NUP43 Nucleoporin 43 in Equus caballus [ENSECAP00000016103]

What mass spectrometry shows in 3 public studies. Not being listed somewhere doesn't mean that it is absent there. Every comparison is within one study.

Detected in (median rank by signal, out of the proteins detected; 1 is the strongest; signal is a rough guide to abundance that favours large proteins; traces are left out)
- myofibroblasts — rank 1300 of 3200 (1 study)
- superficial digital flexor tendon — rank 2800 of 4600 (1 study)
- left ventricle — rank 3000 of 4500 (1 study)
- right ventricle — rank 3200 of 4600 (1 study)